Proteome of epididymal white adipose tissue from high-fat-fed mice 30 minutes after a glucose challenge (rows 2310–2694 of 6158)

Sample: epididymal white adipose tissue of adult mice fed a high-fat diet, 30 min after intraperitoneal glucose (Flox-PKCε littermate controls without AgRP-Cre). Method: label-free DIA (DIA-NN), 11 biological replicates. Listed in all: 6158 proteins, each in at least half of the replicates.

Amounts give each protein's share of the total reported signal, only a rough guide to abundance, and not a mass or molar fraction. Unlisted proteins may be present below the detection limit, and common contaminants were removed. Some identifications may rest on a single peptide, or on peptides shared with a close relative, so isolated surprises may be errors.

- Cept1: 45 ppm
- Ppp1cc: 45 ppm
- Sec24b: 45 ppm
- L3hypdh: 45 ppm
- Hip1: 45 ppm
- Tbc1d9b: 45 ppm
- Flad1: 45 ppm
- Phldb1: 45 ppm
- Cpsf7: 45 ppm
- Dnm1: 45 ppm
- Rad23a: 45 ppm
- Tbc1d15: 45 ppm
- Shmt2: 45 ppm
- Mms19: 45 ppm
- Lsp1: 45 ppm
- Wdr61: 45 ppm, detected in 8 of 11
- Paip1: 45 ppm
- Ilf2: 45 ppm
- Kank2: 45 ppm
- Plxna1: 45 ppm
- Cryzl2: 45 ppm
- Ikbip: 45 ppm
- Gsk3b: 45 ppm
- Soat1: 45 ppm
- Gcn1: 45 ppm
- Ndufaf1: 45 ppm
- Dock9: 45 ppm
- Dap3: 45 ppm
- Adgre5: 45 ppm
- Pter: 45 ppm
- Slc37a2: 44 ppm, detected in 10 of 11
- Macf1: 44 ppm
- Ccdc93: 44 ppm
- Tmbim6: 44 ppm
- Rela: 44 ppm
- Ckm: 44 ppm
- Vps33a: 44 ppm
- Tor1aip2: 44 ppm
- Egfr: 44 ppm
- Ethe1: 44 ppm
- Ndrg3: 44 ppm
- Arfgap2: 44 ppm
- Slc2a4: 44 ppm
- Arfip1: 44 ppm
- Ppox: 44 ppm
- Emilin1: 44 ppm
- Cdk6: 44 ppm
- Ppp3ca: 44 ppm
- Wbp2: 44 ppm
- Pfn3: 44 ppm
- Ttc7b: 44 ppm
- Isyna1: 44 ppm
- Nup205: 44 ppm
- Arhgef7: 44 ppm
- Ndufaf2: 44 ppm
- Gapvd1: 44 ppm
- Qprt: 44 ppm, detected in 9 of 11
- Pfdn1: 44 ppm
- Ank2: 44 ppm
- Hnrnph2: 44 ppm
- Ccdc51: 44 ppm
- Adi1: 44 ppm
- Tacc1: 44 ppm
- Cd2ap: 44 ppm
- Hddc2: 44 ppm
- Fry: 44 ppm
- Acsf3: 43 ppm
- Ostc: 43 ppm
- Bst2: 43 ppm
- Ncf2: 43 ppm
- Gclc: 43 ppm
- Csk: 43 ppm
- Gns: 43 ppm
- Sec63: 43 ppm
- Vcan: 43 ppm
- P2rx4: 43 ppm
- H1-1: 43 ppm
- Slc15a4: 43 ppm
- Ddx58: 43 ppm
- Ugt2b1: 43 ppm, detected in 8 of 11
- Ppp6r2: 43 ppm
- Afg3l2: 43 ppm
- Cdc42bpb: 43 ppm
- Zfp185: 43 ppm
- Ranbp2: 43 ppm
- Rab13: 43 ppm
- Ensa: 43 ppm
- Ppp3r1: 43 ppm
- Bub3: 43 ppm
- Pdcl3: 43 ppm
- Frmd8: 43 ppm
- Gnai3: 43 ppm
- Fmod: 43 ppm
- Tpmt: 43 ppm
- Slc25a46: 43 ppm
- Relch: 43 ppm
- Chmp7: 43 ppm
- Tmem256: 43 ppm
- Sfxn5: 43 ppm
- Arih1: 43 ppm
- Babam1: 43 ppm
- Tpr: 43 ppm
- Poglut2: 43 ppm
- Saraf: 43 ppm
- Phka2: 42 ppm
- Impdh2: 42 ppm
- Hnrnpll: 42 ppm
- Mipep: 42 ppm
- Pkn1: 42 ppm
- Rwdd1: 42 ppm
- Ctdspl2: 42 ppm
- Safb: 42 ppm
- Mindy1: 42 ppm
- Mia3: 42 ppm
- Tmx2: 42 ppm
- Fut8: 42 ppm
- Ttc37: 42 ppm
- Snap29: 42 ppm
- Gpam: 42 ppm
- Rap1gds1: 42 ppm
- Cybc1: 42 ppm
- Stau1: 42 ppm
- Emc1: 42 ppm
- Mocs3: 42 ppm
- Acbd3: 42 ppm
- Cnih4: 42 ppm
- Nmral1: 42 ppm
- Dnaja3: 42 ppm
- Rbpms: 42 ppm
- Hspbp1: 42 ppm
- Psip1: 42 ppm
- Lsm3: 42 ppm
- Pacsin3: 42 ppm
- Phyh: 41 ppm
- Asrgl1: 41 ppm
- Idua: 41 ppm
- Hs2st1: 41 ppm
- Sf3a1: 41 ppm
- Dnajc2: 41 ppm
- Sympk: 41 ppm
- Armc1: 41 ppm
- Cpn1: 41 ppm
- Sf1: 41 ppm
- Pafah1b3: 41 ppm
- Iars1: 41 ppm
- Dnajc13: 41 ppm
- Smarcd2: 41 ppm
- Ddx21: 41 ppm
- Cmc2: 41 ppm
- Mlkl: 41 ppm
- Txnip: 41 ppm
- Scfd2: 41 ppm
- Prpf6: 41 ppm
- Daglb: 41 ppm
- Prorsd1: 41 ppm
- Tbc1d22a: 41 ppm
- Rpl37a: 41 ppm
- Rae1: 41 ppm
- Srprb: 40 ppm
- Nudt9: 40 ppm
- Heph: 40 ppm
- Srp68: 40 ppm
- Stat6: 40 ppm
- Ssr3: 40 ppm
- Cnpy3: 40 ppm
- Enoph1: 40 ppm
- Tdrd7: 40 ppm
- Tomm40: 40 ppm
- Ppp4c: 40 ppm, detected in 10 of 11
- Ptgr1: 40 ppm
- Apon: 40 ppm
- Akr1b7: 40 ppm, detected in 8 of 11
- Ciao1: 40 ppm
- Lsm12: 40 ppm
- Rock1: 40 ppm
- Fbxo6: 40 ppm
- Git1: 40 ppm
- Aup1: 40 ppm
- Akr1c13: 40 ppm
- Tiprl: 40 ppm
- Igkv6-32: 40 ppm
- Rnf181: 40 ppm
- Vcpip1: 40 ppm
- Rab24: 40 ppm
- Vcam1: 40 ppm
- Mboat7: 40 ppm
- Sash3: 40 ppm
- Vkorc1: 40 ppm
- Eny2: 40 ppm
- Triobp: 40 ppm
- Bscl2: 40 ppm
- Gbf1: 40 ppm
- Spag9: 40 ppm
- Ptprg: 40 ppm
- Stx17: 40 ppm
- Ctsf: 39 ppm
- Vps13a: 39 ppm
- Mpc1: 39 ppm
- Armc8: 39 ppm
- Rap2c: 39 ppm
- Limch1: 39 ppm
- Usp15: 39 ppm
- Dhrsx: 39 ppm
- Hspa4l: 39 ppm
- Tes: 39 ppm
- Rfk: 39 ppm
- Ncstn: 39 ppm
- Tyw1: 39 ppm
- Naa25: 39 ppm
- Lyn: 39 ppm
- Hlcs: 39 ppm
- Tmx4: 39 ppm
- Ptgfrn: 39 ppm
- Micos13: 39 ppm
- Eif2b3: 39 ppm
- Rasa1: 39 ppm
- Api5: 39 ppm
- Osbpl8: 39 ppm
- Dcps: 39 ppm
- Ndufa11: 39 ppm
- Hps6: 39 ppm
- Adprs: 39 ppm
- Abhd11: 39 ppm
- Trip6: 39 ppm
- Ctsc: 39 ppm
- Tbc1d4: 39 ppm
- Usp25: 39 ppm
- Sf3b2: 39 ppm
- H2bc22: 39 ppm
- Gng2: 38 ppm
- Atp13a1: 38 ppm
- Cobll1: 38 ppm
- Nup93: 38 ppm
- Zbtb8os: 38 ppm
- Gaa: 38 ppm
- Sf3b1: 38 ppm
- Mrps25: 38 ppm, detected in 10 of 11
- Prps2: 38 ppm
- Ccny: 38 ppm
- Fam114a1: 38 ppm
- Iscu: 38 ppm
- Galk2: 38 ppm
- Ube2z: 38 ppm
- Eif2s3x: 38 ppm
- Uchl3: 38 ppm
- Syne2: 38 ppm
- Mtx1: 38 ppm
- Vps45: 38 ppm
- Ufl1: 38 ppm
- Ccdc127: 38 ppm
- Ogfr: 38 ppm
- Aip: 38 ppm
- Prcc: 38 ppm
- Mpi: 38 ppm
- Sdhd: 38 ppm
- Pik3c2a: 38 ppm
- Dnajb2: 38 ppm
- Cep128: 38 ppm
- Borcs6: 38 ppm
- Ttc1: 38 ppm
- Epb41: 38 ppm
- Nudt12: 38 ppm
- Ppp1r9b: 38 ppm
- Cbx3: 38 ppm
- Exoc4: 38 ppm
- Gstt3: 38 ppm
- Raly: 38 ppm
- Hmbs: 38 ppm
- Lgals12: 38 ppm
- Grwd1: 38 ppm
- Apod: 38 ppm, detected in 10 of 11
- Psme3: 38 ppm
- Rarres2: 37 ppm
- Pitpnm1: 37 ppm
- Degs1: 37 ppm
- Ei24: 37 ppm
- Emc3: 37 ppm
- Ipo4: 37 ppm
- Smu1: 37 ppm
- A730089K16Rik: 37 ppm
- Tank: 37 ppm
- Top1: 37 ppm
- Syk: 37 ppm
- Snx15: 37 ppm
- Gosr1: 37 ppm
- Rabep1: 37 ppm
- Csf1r: 37 ppm
- Aspscr1: 37 ppm
- Lsm4: 37 ppm
- Lss: 37 ppm
- Exoc5: 37 ppm
- Clptm1l: 37 ppm
- Nid2: 37 ppm
- Rab8a: 37 ppm
- Gfm1: 37 ppm
- Me2: 37 ppm
- Ap1g1: 37 ppm
- Eif4ebp1: 37 ppm
- Sec62: 37 ppm
- Fhip2a: 37 ppm
- Abi3bp: 37 ppm
- Ptk2b: 37 ppm
- Wipf1: 37 ppm
- Exoc3: 37 ppm
- Btd: 37 ppm
- Hsd17b7: 37 ppm
- Sh3pxd2b: 37 ppm
- Mtor: 37 ppm
- Naa15: 37 ppm
- Sgsh: 37 ppm
- Chordc1: 37 ppm
- Ctbp1: 37 ppm
- Sec61b: 37 ppm
- Erbin: 37 ppm
- Slc44a1: 37 ppm
- Ppp4r3a: 37 ppm
- Endod1: 37 ppm
- Dnajc8: 37 ppm
- Mrpl9: 37 ppm
- Pnpla8: 37 ppm
- Ccdc6: 37 ppm
- Nfs1: 36 ppm
- Cd300a: 36 ppm, detected in 10 of 11
- Ybx1: 36 ppm
- Uqcr11: 36 ppm
- Lnpk: 36 ppm
- Wdr81: 36 ppm
- Syp: 36 ppm
- Frem3: 36 ppm, detected in 9 of 11
- Herc4: 36 ppm
- Dhodh: 36 ppm
- Mien1: 36 ppm, detected in 8 of 11
- Smarca5: 36 ppm
- Stam2: 36 ppm
- Oxa1l: 36 ppm
- Thnsl2: 36 ppm
- Terb1: 36 ppm, detected in 9 of 11
- Ablim3: 36 ppm
- Cct8: 36 ppm
- Tmx1: 36 ppm
- Trappc13: 36 ppm
- Dhcr7: 36 ppm
- Plxnb2: 36 ppm
- Casp7: 36 ppm
- Lamtor2: 36 ppm
- Dennd2c: 36 ppm
- Anapc1: 36 ppm
- Ergic3: 36 ppm
- Pbdc1: 36 ppm
- Alg2: 36 ppm
- Nek7: 36 ppm
- Ifi35: 36 ppm
- Letmd1: 36 ppm
- Yme1l1: 36 ppm, detected in 9 of 11
- Ptbp3: 36 ppm
- Fkbp7: 36 ppm
- Bnip3: 36 ppm
- Atg10: 36 ppm
- Lsm6: 36 ppm
- Ppt2: 36 ppm
- Tbc1d13: 36 ppm
- Smpdl3b: 36 ppm
- Pdia5: 36 ppm
- Stxbp1: 36 ppm
- Meox2: 36 ppm, detected in 8 of 11
- Uba2: 36 ppm
- Sh3gl1: 36 ppm
- Timm10: 36 ppm
- Rtn2: 36 ppm
- Ralgapa1: 36 ppm
- Nckap1: 35 ppm
- Oga: 35 ppm
- Dnajb4: 35 ppm
- Extl3: 35 ppm
- Actl6a: 35 ppm
- AW551984: 35 ppm
- Pf4: 35 ppm
- Esam: 35 ppm
- Myo1b: 35 ppm
- Rap2b: 35 ppm
- Ppp1r18: 35 ppm
- Man2b2: 35 ppm
- Cul1: 35 ppm
- Scara5: 35 ppm
- Trappc8: 35 ppm